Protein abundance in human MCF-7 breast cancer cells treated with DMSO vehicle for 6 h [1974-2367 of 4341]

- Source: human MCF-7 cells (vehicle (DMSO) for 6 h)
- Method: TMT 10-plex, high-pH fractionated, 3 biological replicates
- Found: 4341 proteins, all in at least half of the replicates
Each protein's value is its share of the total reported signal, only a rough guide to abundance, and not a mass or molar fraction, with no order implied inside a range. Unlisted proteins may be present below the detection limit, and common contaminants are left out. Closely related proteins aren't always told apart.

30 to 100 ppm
- AAMDC Mth938 domain-containing protein [Q9H7C9]
- AAMP Angio-associated migratory cell protein [Q13685]
- ABCF1 ATP-binding cassette sub-family F member 1 [Q8NE71]
- ABR Active breakpoint cluster region-related protein [Q12979]
- ACBD5 Acyl-CoA-binding domain-containing protein 5 [Q5T8D3]
- ACOT13 Acyl-coenzyme A thioesterase 13 [Q9NPJ3]
- ACSL1 Long-chain-fatty-acid--CoA ligase 1 [P33121]
- ACSS3 Acyl-CoA synthetase short-chain family member 3, mitochondrial [Q9H6R3]
- ADISSP Adipose-secreted signaling protein [Q9GZN8]
- AIF1L Allograft inflammatory factor 1-like [Q9BQI0]
- AK4 Adenylate kinase 4, mitochondrial [P27144]
- AKAP13 A-kinase anchor protein 13 [Q12802]
- AMPD2 AMP deaminase 2 [Q01433]
- ANKFY1 Rabankyrin-5 [Q9P2R3]
- ANKRD52 Serine/threonine-protein phosphatase 6 regulatory ankyrin repeat subunit C [Q8NB46]
- ANLN Anillin [Q9NQW6]
- AP2A2 AP-2 complex subunit alpha-2 [O94973]
- AP3M1 AP-3 complex subunit mu-1 [Q9Y2T2]
- AP3S1 AP-3 complex subunit sigma-1 [Q92572]
- ARGLU1 Arginine and glutamate-rich protein 1 [Q9NWB6]
- ARHGEF1 Rho guanine nucleotide exchange factor 1 [Q92888]
- ARHGEF5 Rho guanine nucleotide exchange factor 5 [Q12774]
- ARPC1A Actin-related protein 2/3 complex subunit 1A [Q92747]
- ARPC3 Actin-related protein 2/3 complex subunit 3 [O15145]
- ARRB1 Beta-arrestin-1 [P49407]
- ASPSCR1 Tether containing UBX domain for GLUT4 [Q9BZE9]
- ATL3 Atlastin-3 [Q6DD88]
- ATP5PF ATP synthase peripheral stalk subunit F6, mitochondrial [P18859]
- ATP6V0A1 V-type proton ATPase 116 kDa subunit a 1 [Q93050]
- ATP6V1G1 V-type proton ATPase subunit G 1 [O75348]
- ATP9A Probable phospholipid-transporting ATPase IIA [O75110]
- ATXN2 Ataxin-2 [Q99700]
- ATXN7L3B Ataxin-7-like protein 3B [Q96GX2]
- AVL9 Late secretory pathway protein AVL9 homolog [Q8NBF6]
- BAIAP2L1 BAR/IMD domain-containing adapter protein 2-like 1 [Q9UHR4]
- BAX Apoptosis regulator BAX [Q07812]
- BOP1 Ribosome biogenesis protein BOP1 [Q14137]
- BRD4 Bromodomain-containing protein 4 [O60885]
- BRIP1 Fanconi anemia group J protein [Q9BX63]
- BROX BRO1 domain-containing protein BROX [Q5VW32]
- CAPN2 Calpain-2 catalytic subunit [P17655]
- CAPS Calcyphosin [Q13938]
- CARHSP1 Calcium-regulated heat-stable protein 1 [Q9Y2V2]
- CCDC12 Coiled-coil domain-containing protein 12 [Q8WUD4]
- CCDC86 Coiled-coil domain-containing protein 86 [Q9H6F5]
- CCDC90B Coiled-coil domain-containing protein 90B, mitochondrial [Q9GZT6]
- CCND1 G1/S-specific cyclin-D1 [P24385]
- CD44 CD44 antigen [P16070]
- CD46 Membrane cofactor protein [P15529]
- CD55 Complement decay-accelerating factor [P08174]
- CERS2 Ceramide synthase 2 [Q96G23]
- CHLSN Protein cholesin [Q9BRJ6]
- CIAO1 Probable cytosolic iron-sulfur protein assembly protein CIAO1 [O76071]
- CKMT1A Creatine kinase U-type, mitochondrial [P12532]
- CLDN3 Claudin-3 [O15551]
- CLPP ATP-dependent Clp protease proteolytic subunit, mitochondrial [Q16740]
- CMTR1 Cap-specific mRNA (nucleoside-2'-O-)-methyltransferase 1 [Q8N1G2]
- CNBP CCHC-type zinc finger nucleic acid binding protein [P62633]
- CNP 2',3'-cyclic-nucleotide 3'-phosphodiesterase [P09543]
- COA7 Cytochrome c oxidase assembly factor 7 [Q96BR5]
- COPS7A COP9 signalosome complex subunit 7a [Q9UBW8]
- CORO1A Coronin-1A [P31146]
- COX7A2L Cytochrome c oxidase subunit 7A2-like, mitochondrial [O14548]
- COX7C Cytochrome c oxidase subunit 7C, mitochondrial [P15954]
- CPNE1 Copine-1 [Q99829]
- CRK Adapter molecule crk [P46108]
- CRYBG1 Beta/gamma crystallin domain-containing protein 1 [Q9Y4K1]
- CRYZ Quinone oxidoreductase [Q08257]
- CSNK2A2 Casein kinase II subunit alpha' [P19784]
- CTBP1 C-terminal-binding protein 1 [Q13363]
- CTPS2 CTP synthase 2 [Q9NRF8]
- CTSC Dipeptidyl peptidase 1 [P53634]
- CTSH Pro-cathepsin H [P09668]
- CYB5R1 NADH-cytochrome b5 reductase 1 [Q9UHQ9]
- CYB5R3 NADH-cytochrome b5 reductase 3 [P00387]
- DAGLB Diacylglycerol lipase-beta [Q8NCG7]
- DAP3 Small ribosomal subunit protein mS29 [P51398]
- DBT Lipoamide acyltransferase component of branched-chain alpha-keto acid dehydrogenase complex, mitochondrial [P11182]
- DCAF1 DDB1- and CUL4-associated factor 1 [Q9Y4B6]
- DCAF11 DDB1- and CUL4-associated factor 11 [Q8TEB1]
- DCPS m7GpppX diphosphatase [Q96C86]
- DCUN1D1 DCN1-like protein 1 [Q96GG9]
- DDX41 Probable ATP-dependent RNA helicase DDX41 [Q9UJV9]
- DDX47 Probable ATP-dependent RNA helicase DDX47 [Q9H0S4]
- DDX50 ATP-dependent RNA helicase DDX50 [Q9BQ39]
- DDX56 Probable ATP-dependent RNA helicase DDX56 [Q9NY93]
- DHTKD1 2-oxoadipate dehydrogenase complex component E1 [Q96HY7]
- DHX16 Pre-mRNA-splicing factor ATP-dependent RNA helicase DHX16 [O60231]
- DHX29 ATP-dependent RNA helicase DHX29 [Q7Z478]
- DIDO1 Death-inducer obliterator 1 [Q9BTC0]
- DNAJB6 DnaJ homolog subfamily B member 6 [O75190]
- DOP1B Protein DOP1B [Q9Y3R5]
- DTD1 D-aminoacyl-tRNA deacylase 1 [Q8TEA8]
- EIF1AX Eukaryotic translation initiation factor 1A, X-chromosomal [P47813]
- EIF1B Eukaryotic translation initiation factor 1b [O60739]
- EMD Emerin [P50402]
- EPS8 Epidermal growth factor receptor kinase substrate 8 [Q12929]
- EXOC2 Exocyst complex component 2 [Q96KP1]
- EXOSC2 Exosome complex component RRP4 [Q13868]
- EXOSC5 Exosome complex component RRP46 [Q9NQT4]
- EXOSC8 Exosome complex component RRP43 [Q96B26]
- EXOSC9 Exosome complex component RRP45 [Q06265]
- FAF2 FAS-associated factor 2 [Q96CS3]
- FAH Fumarylacetoacetase [P16930]
- FAM98A Protein FAM98A [Q8NCA5]
- FDX1 Adrenodoxin, mitochondrial [P10109]
- FKBP1A Peptidyl-prolyl cis-trans isomerase FKBP1A [P62942]
- FLYWCH2 FLYWCH family member 2 [Q96CP2]
- FMR1 Fragile X messenger ribonucleoprotein 1 [Q06787]
- FTH1 Ferritin heavy chain [P02794]
- FUNDC2 FUN14 domain-containing protein 2 [Q9BWH2]
- GCA Grancalcin [P28676]
- GCLC Glutamate--cysteine ligase catalytic subunit [P48506]
- GLRX5 Glutaredoxin-related protein 5, mitochondrial [Q86SX6]
- GLUL Glutamine synthetase [P15104]
- GMDS GDP-mannose 4,6 dehydratase [O60547]
- GMPPA Mannose-1-phosphate guanylyltransferase regulatory subunit alpha [Q96IJ6]
- GMPPB Mannose-1-phosphate guanylyltransferase catalytic subunit beta [Q9Y5P6]
- GNL1 Guanine nucleotide-binding protein-like 1 [P36915]
- GOLGA1 Golgin subfamily A member 1 [Q92805]
- GOLPH3L Golgi phosphoprotein 3-like [Q9H4A5]
- GORASP2 Golgi reassembly-stacking protein 2 [Q9H8Y8]
- GPHN Gephyrin [Q9NQX3]
- GPKOW G-patch domain and KOW motifs-containing protein [Q92917]
- GREB1 Protein GREB1 [Q4ZG55]
- GTF2A2 Transcription initiation factor IIA subunit 2 [P52657]
- GTF2F2 General transcription factor IIF subunit 2 [P13984]
- GTF3C3 General transcription factor 3C polypeptide 3 [Q9Y5Q9]
- GTF3C5 General transcription factor 3C polypeptide 5 [Q9Y5Q8]
- H1-0 Histone H1.0 [P07305]
- HBS1L HBS1-like protein [Q9Y450]
- HDHD5 Haloacid dehalogenase-like hydrolase domain-containing 5 [Q9BXW7]
- HID1 Protein HID1 [Q8IV36]
- HMCES Abasic site processing protein HMCES [Q96FZ2]
- HMOX2 Heme oxygenase 2 [P30519]
- HNRNPLL Heterogeneous nuclear ribonucleoprotein L-like [Q8WVV9]
- HOMER3 Homer protein homolog 3 [Q9NSC5]
- HPCAL1 Hippocalcin-like protein 1 [P37235]
- HTT Huntingtin [P42858]
- IGF1R Insulin-like growth factor 1 receptor [P08069]
- IKBKG NF-kappa-B essential modulator [Q9Y6K9]
- IMPDH1 Inosine-5'-monophosphate dehydrogenase 1 [P20839]
- INTS3 Integrator complex subunit 3 [Q68E01]
- ISY1 Pre-mRNA-splicing factor ISY1 homolog [Q9ULR0]
- ITGA3 Integrin alpha-3 [P26006]
- ITPK1 Inositol-tetrakisphosphate 1-kinase [Q13572]
- ITPRID2 Protein ITPRID2 [P28290]
- KDM2A Lysine-specific demethylase 2A [Q9Y2K7]
- KDM3B Lysine-specific demethylase 3B [Q7LBC6]
- KIF1B Kinesin-like protein KIF1B [O60333]
- KLC4 Kinesin light chain 4 [Q9NSK0]
- KNOP1 Lysine-rich nucleolar protein 1 [Q1ED39]
- KPNA4 Importin subunit alpha-3 [O00629]
- LAMTOR5 Ragulator complex protein LAMTOR5 [O43504]
- LARP7 La-related protein 7 [Q4G0J3]
- LAS1L Ribosomal biogenesis protein LAS1L [Q9Y4W2]
- LIN7C Protein lin-7 homolog C [Q9NUP9]
- LNPEP Leucyl-cystinyl aminopeptidase [Q9UIQ6]
- LRRC40 Leucine-rich repeat-containing protein 40 [Q9H9A6]
- LRRFIP2 Leucine-rich repeat flightless-interacting protein 2 [Q9Y608]
- LRSAM1 E3 ubiquitin-protein ligase LRSAM1 [Q6UWE0]
- LSM14A Protein LSM14 homolog A [Q8ND56]
- LSM3 U6 snRNA-associated Sm-like protein LSm3 [P62310]
- LZIC Protein LZIC [Q8WZA0]
- MACROD1 ADP-ribose glycohydrolase MACROD1 [Q9BQ69]
- MAD1L1 Mitotic spindle assembly checkpoint protein MAD1 [Q9Y6D9]
- MAP1LC3B2 Microtubule-associated protein 1 light chain 3 beta 2 [A6NCE7]
- MAPKAPK2 MAP kinase-activated protein kinase 2 [P49137]
- MARK2 Serine/threonine-protein kinase MARK2 [Q7KZI7]
- MAVS Mitochondrial antiviral-signaling protein [Q7Z434]
- MB Myoglobin [P02144]
- MBD2 Methyl-CpG-binding domain protein 2 [Q9UBB5]
- MEAF6 Chromatin modification-related protein MEAF6 [Q9HAF1]
- MED29 Mediator of RNA polymerase II transcription subunit 29 [Q9NX70]
- METTL14 N(6)-adenosine-methyltransferase non-catalytic subunit METTL14 [Q9HCE5]
- MGME1 Mitochondrial genome maintenance exonuclease 1 [Q9BQP7]
- MGMT Methylated-DNA--protein-cysteine methyltransferase [P16455]
- MLEC Malectin [Q14165]
- MMS19 MMS19 nucleotide excision repair protein homolog [Q96T76]
- MOB1B MOB kinase activator 1B [Q7L9L4]
- MORF4L1 Mortality factor 4-like protein 1 [Q9UBU8]
- MRI1 Methylthioribose-1-phosphate isomerase [Q9BV20]
- MRPL19 Large ribosomal subunit protein bL19m [P49406]
- MRPL40 Large ribosomal subunit protein mL40 [Q9NQ50]
- MRPS10 Small ribosomal subunit protein uS10m [P82664]
- MRPS15 Small ribosomal subunit protein uS15m [P82914]
- MRPS16 Small ribosomal subunit protein bS16m [Q9Y3D3]
- MRPS31 Small ribosomal subunit protein mS31 [Q92665]
- MRPS35 Small ribosomal subunit protein mS35 [P82673]
- MYO18A Unconventional myosin-XVIIIa [Q92614]
- NAB2 NGFI-A-binding protein 2 [Q15742]
- NAXE NAD(P)H-hydrate epimerase [Q8NCW5]
- NCAPG Condensin complex subunit 3 [Q9BPX3]
- NCBP3 Nuclear cap-binding protein subunit 3 [Q53F19]
- NCK1 SH2/SH3 adapter protein NCK1 [P16333]
- NDUFA4 Cytochrome c oxidase subunit NDUFA4 [O00483]
- NDUFA6 NADH dehydrogenase [ubiquinone] 1 alpha subcomplex subunit 6 [P56556]
- NDUFB10 NADH dehydrogenase [ubiquinone] 1 beta subcomplex subunit 10 [O96000]
- NDUFS2 NADH dehydrogenase [ubiquinone] iron-sulfur protein 2, mitochondrial [O75306]
- NDUFS4 NADH dehydrogenase [ubiquinone] iron-sulfur protein 4, mitochondrial [O43181]
- NDUFS6 NADH dehydrogenase [ubiquinone] iron-sulfur protein 6, mitochondrial [O75380]
- NECTIN2 Nectin-2 [Q92692]
- NFKB1 Nuclear factor NF-kappa-B p105 subunit [P19838]
- NIF3L1 NIF3-like protein 1 [Q9GZT8]
- NIPSNAP3A Protein NipSnap homolog 3A [Q9UFN0]
- NMT1 Glycylpeptide N-tetradecanoyltransferase 1 [P30419]
- NUBP1 Cytosolic Fe-S cluster assembly factor NUBP1 [P53384]
- NUDT3 Diphosphoinositol polyphosphate phosphohydrolase 1 [O95989]
- NUP107 Nuclear pore complex protein Nup107 [P57740]
- NUP58 Nucleoporin p58/p45 [Q9BVL2]
- OCIAD2 OCIA domain-containing protein 2 [Q56VL3]
- OCLN Occludin [Q16625]
- OGFOD1 Prolyl 3-hydroxylase OGFOD1 [Q8N543]
- OS9 Protein OS-9 [Q13438]
- OTUD6B Deubiquitinase OTUD6B [Q8N6M0]
- PAAF1 Proteasomal ATPase-associated factor 1 [Q9BRP4]
- PACS1 Phosphofurin acidic cluster sorting protein 1 [Q6VY07]
- PACSIN3 Protein kinase C and casein kinase substrate in neurons protein 3 [Q9UKS6]
- PAIP1 Polyadenylate-binding protein-interacting protein 1 [Q9H074]
- PALLD Palladin [Q8WX93]
- PARD6B Partitioning defective 6 homolog beta [Q9BYG5]
- PDE4DIP Myomegalin [Q5VU43]
- PDF Peptide deformylase, mitochondrial [Q9HBH1]
- PDPR Pyruvate dehydrogenase phosphatase regulatory subunit, mitochondrial [Q8NCN5]
- PDS5A Sister chromatid cohesion protein PDS5 homolog A [Q29RF7]
- PEX19 Peroxisomal biogenesis factor 19 [P40855]
- PGP Glycerol-3-phosphate phosphatase [A6NDG6]
- PHF6 PHD finger protein 6 [Q8IWS0]
- PI4K2A Phosphatidylinositol 4-kinase type 2-alpha [Q9BTU6]
- PICALM Phosphatidylinositol-binding clathrin assembly protein [Q13492]
- PIN1 Peptidyl-prolyl cis-trans isomerase NIMA-interacting 1 [Q13526]
- PIN4 Peptidyl-prolyl cis-trans isomerase NIMA-interacting 4 [Q9Y237]
- PIP4K2A Phosphatidylinositol 5-phosphate 4-kinase type-2 alpha [P48426]
- PLBD2 Putative phospholipase B-like 2 [Q8NHP8]
- PLCB3 1-phosphatidylinositol 4,5-bisphosphate phosphodiesterase beta-3 [Q01970]
- PLRG1 Pleiotropic regulator 1 [O43660]
- POLD2 DNA polymerase delta subunit 2 [P49005]
- POLE4 DNA polymerase epsilon subunit 4 [Q9NR33]
- POLR1D DNA-directed RNA polymerases I and III subunit RPAC2 [Q9Y2S0]
- POLR2C DNA-directed RNA polymerase II subunit RPB3 [P19387]
- POLR2H DNA-directed RNA polymerases I, II, and III subunit RPABC3 [P52434]
- POP1 Ribonucleases P/MRP protein subunit POP1 [Q99575]
- POTEJ POTE ankyrin domain family member J [P0CG39]
- PPAN Suppressor of SWI4 1 homolog [Q9NQ55]
- PPAT Amidophosphoribosyltransferase [Q06203]
- PPIG Peptidyl-prolyl cis-trans isomerase G [Q13427]
- PPM1H Protein phosphatase 1H [Q9ULR3]
- PPP1R10 Serine/threonine-protein phosphatase 1 regulatory subunit 10 [Q96QC0]
- PPP1R3D Protein phosphatase 1 regulatory subunit 3D [O95685]
- PPP4R2 Serine/threonine-protein phosphatase 4 regulatory subunit 2 [Q9NY27]
- PRC1 Protein regulator of cytokinesis 1 [O43663]
- PRKAA1 5'-AMP-activated protein kinase catalytic subunit alpha-1 [Q13131]
- PRKAG1 5'-AMP-activated protein kinase subunit gamma-1 [P54619]
- PRMT6 Protein arginine N-methyltransferase 6 [Q96LA8]
- PRPF38A Pre-mRNA-splicing factor 38A [Q8NAV1]
- PRPS1 Ribose-phosphate pyrophosphokinase 1 [P60891]
- PRPSAP2 Phosphoribosyl pyrophosphate synthase-associated protein 2 [O60256]
- PRRC2A Protein PRRC2A [P48634]
- PRRC2B Protein PRRC2B [Q5JSZ5]
- PSME3IP1 PSME3-interacting protein [Q9GZU8]
- PSMG2 Proteasome assembly chaperone 2 [Q969U7]
- PTGR2 Prostaglandin reductase 2 [Q8N8N7]
- PTPRK Receptor-type tyrosine-protein phosphatase kappa [Q15262]
- PTRH2 Peptidyl-tRNA hydrolase 2, mitochondrial [Q9Y3E5]
- PTTG1IP Pituitary tumor-transforming gene 1 protein-interacting protein [P53801]
- PUM1 Pumilio homolog 1 [Q14671]
- PURA Transcriptional activator protein Pur-alpha [Q00577]
- PWP1 Periodic tryptophan protein 1 homolog [Q13610]
- PYGL Glycogen phosphorylase, liver form [P06737]
- QPRT Nicotinate-nucleotide pyrophosphorylase [carboxylating] [Q15274]
- QTRT1 Queuine tRNA-ribosyltransferase catalytic subunit 1 [Q9BXR0]
- RAB25 Ras-related protein Rab-25 [P57735]
- RAB3D Ras-related protein Rab-3D [O95716]
- RABGGTB Geranylgeranyl transferase type-2 subunit beta [P53611]
- RABL3 Rab-like protein 3 [Q5HYI8]
- RAD23A UV excision repair protein RAD23 homolog A [P54725]
- RALA Ras-related protein Ral-A [P11233]
- RANBP3 Ran-binding protein 3 [Q9H6Z4]
- RBM12B RNA-binding protein 12B [Q8IXT5]
- RBM15 RNA-binding protein 15 [Q96T37]
- RBM27 RNA-binding protein 27 [Q9P2N5]
- RELA Transcription factor p65 [Q04206]
- REXO2 Oligoribonuclease, mitochondrial [Q9Y3B8]
- RFC2 Replication factor C subunit 2 [P35250]
- RHOT2 Mitochondrial Rho GTPase 2 [Q8IXI1]
- RIPK1 Receptor-interacting serine/threonine-protein kinase 1 [Q13546]
- RNF113A E3 ubiquitin-protein ligase RNF113A [O15541]
- RRP1 Ribosomal RNA processing protein 1 homolog A [P56182]
- RRP1B Ribosomal RNA processing protein 1 homolog B [Q14684]
- RRS1 Ribosome biogenesis regulatory protein homolog [Q15050]
- RSU1 Ras suppressor protein 1 [Q15404]
- SAP30BP SAP30-binding protein [Q9UHR5]
- SCAMP1 Secretory carrier-associated membrane protein 1 [O15126]
- SCAMP2 Secretory carrier-associated membrane protein 2 [O15127]
- SCARB1 Scavenger receptor class B member 1 [Q8WTV0]
- SCCPDH Saccharopine dehydrogenase-like oxidoreductase [Q8NBX0]
- SCD Stearoyl-CoA desaturase [O00767]
- SDF4 45 kDa calcium-binding protein [Q9BRK5]
- SDSL Serine dehydratase-like [Q96GA7]
- SEC23A Protein transport protein Sec23A [Q15436]
- SF3B5 Splicing factor 3B subunit 5 [Q9BWJ5]
- SHPK Sedoheptulokinase [Q9UHJ6]
- SLC12A2 Solute carrier family 12 member 2 [P55011]
- SLC25A11 Mitochondrial 2-oxoglutarate/malate carrier protein [Q02978]
- SLC25A4 ADP/ATP translocase 1 [P12235]
- SLC38A1 Sodium-coupled neutral amino acid symporter 1 [Q9H2H9]
- SLC7A5 Large neutral amino acids transporter small subunit 1 [Q01650]
- SMAP Small acidic protein [O00193]
- SMARCB1 SWI/SNF-related matrix-associated actin-dependent regulator of chromatin subfamily B member 1 [Q12824]
- SNAP29 Synaptosomal-associated protein 29 [O95721]
- SNRPC U1 small nuclear ribonucleoprotein C [P09234]
- SNX4 Sorting nexin-4 [O95219]
- SORT1 Sortilin [Q99523]
- SP100 Nuclear autoantigen Sp-100 [P23497]
- SPC24 Kinetochore protein Spc24 [Q8NBT2]
- SPC25 Kinetochore protein Spc25 [Q9HBM1]
- SPCS2 Signal peptidase complex subunit 2 [Q15005]
- SPECC1 Cytospin-B [Q5M775]
- SPG21 Maspardin [Q9NZD8]
- SPOUT1 28S rRNA (uridine-N(3))-methyltransferase [Q5T280]
- SRGAP2 SLIT-ROBO Rho GTPase-activating protein 2 [O75044]
- SRPK2 SRSF protein kinase 2 [P78362]
- SRSF10 Serine/arginine-rich splicing factor 10 [O75494]
- SRSF11 Serine/arginine-rich splicing factor 11 [Q05519]
- SRSF4 Serine/arginine-rich splicing factor 4 [Q08170]
- STAU2 Double-stranded RNA-binding protein Staufen homolog 2 [Q9NUL3]
- STK24 Serine/threonine-protein kinase 24 [Q9Y6E0]
- STRN3 Striatin-3 [Q13033]
- STRN4 Striatin-4 [Q9NRL3]
- STX16 Syntaxin-16 [O14662]
- SUMO2 Small ubiquitin-related modifier 2 [P61956]
- SVIL Supervillin [O95425]
- TACC2 Transforming acidic coiled-coil-containing protein 2 [O95359]
- TBL2 Transducin beta-like protein 2 [Q9Y4P3]
- TERF2IP Telomeric repeat-binding factor 2-interacting protein 1 [Q9NYB0]
- TFF1 Trefoil factor 1 [P04155]
- THNSL1 Threonine synthase-like 1 [Q8IYQ7]
- THOC6 THO complex subunit 6 [Q86W42]
- THOC7 THO complex subunit 7 [Q6I9Y2]
- THYN1 Thymocyte nuclear protein 1 [Q9P016]
- TIMM10 Mitochondrial import inner membrane translocase subunit Tim10 [P62072]
- TIMM13 Mitochondrial import inner membrane translocase subunit Tim13 [Q9Y5L4]
- TLN2 Talin-2 [Q9Y4G6]
- TM9SF4 Transmembrane 9 superfamily member 4 [Q92544]
- TMA16 Translation machinery-associated protein 16 [Q96EY4]
- TMED8 Protein TMED8 [Q6PL24]
- TMED9 Transmembrane emp24 domain-containing protein 9 [Q9BVK6]
- TNPO2 Transportin-2 [O14787]
- TOLLIP Toll-interacting protein [Q9H0E2]
- TOMM5 Mitochondrial import receptor subunit TOM5 homolog [Q8N4H5]
- TOP2A DNA topoisomerase 2-alpha [P11388]
- TRA2A Transformer-2 protein homolog alpha [Q13595]
- TRAF2 TNF receptor-associated factor 2 [Q12933]
- TRAPPC2L Trafficking protein particle complex subunit 2-like protein [Q9UL33]
- TRAPPC3 Trafficking protein particle complex subunit 3 [O43617]
- TRIP13 Pachytene checkpoint protein 2 homolog [Q15645]
- TRIP6 Thyroid receptor-interacting protein 6 [Q15654]
- TRMT112 Multifunctional methyltransferase subunit TRM112-like protein [Q9UI30]
- TRMT6 tRNA (adenine(58)-N(1))-methyltransferase non-catalytic subunit TRM6 [Q9UJA5]
- TSR1 Pre-rRNA-processing protein TSR1 homolog [Q2NL82]
- TUBB2A Tubulin beta-2A chain [Q13885]
- TUFT1 Tuftelin [Q9NNX1]
- TWF2 Twinfilin-2 [Q6IBS0]
- TXNL4A Thioredoxin-like protein 4A [P83876]
- UAP1L1 UDP-N-acetylhexosamine pyrophosphorylase-like protein 1 [Q3KQV9]
- UBAP2 Ubiquitin-associated protein 2 [Q5T6F2]
- UBE2E1 Ubiquitin-conjugating enzyme E2 E1 [P51965]
- UBE2H Ubiquitin-conjugating enzyme E2 H [P62256]
- UBL4A Ubiquitin-like protein 4A [P11441]
- UBR5 E3 ubiquitin-protein ligase UBR5 [O95071]
- UBXN1 UBX domain-containing protein 1 [Q04323]
- UBXN4 UBX domain-containing protein 4 [Q92575]
- UBXN7 UBX domain-containing protein 7 [O94888]
- UCK2 Uridine-cytidine kinase 2 [Q9BZX2]
- UHRF1 E3 ubiquitin-protein ligase UHRF1 [Q96T88]
- UQCRQ Cytochrome b-c1 complex subunit 8 [O14949]
- UTRN Utrophin [P46939]
- VAMP7 Vesicle-associated membrane protein 7 [P51809]
- VPS11 Vacuolar protein sorting-associated protein 11 homolog [Q9H270]
- VPS25 Vacuolar protein-sorting-associated protein 25 [Q9BRG1]
- VPS33A Vacuolar protein sorting-associated protein 33A [Q96AX1]
- VWA8 von Willebrand factor A domain-containing protein 8 [A3KMH1]
- WASL Actin nucleation-promoting factor WASL [O00401]
- WDR18 WD repeat-containing protein 18 [Q9BV38]
- WDR26 WD repeat-containing protein 26 [Q9H7D7]
- WDR3 WD repeat-containing protein 3 [Q9UNX4]
- WDR33 pre-mRNA 3' end processing protein WDR33 [Q9C0J8]
- WDR36 WD repeat-containing protein 36 [Q8NI36]
- WTAP Pre-mRNA-splicing regulator WTAP [Q15007]
- YARS2 Tyrosine--tRNA ligase, mitochondrial [Q9Y2Z4]
- YTHDF1 YTH domain-containing family protein 1 [Q9BYJ9]
- ZCCHC8 Zinc finger CCHC domain-containing protein 8 [Q6NZY4]
- ZFAND6 AN1-type zinc finger protein 6 [Q6FIF0]
- ZZEF1 Zinc finger ZZ-type and EF-hand domain-containing protein 1 [O43149]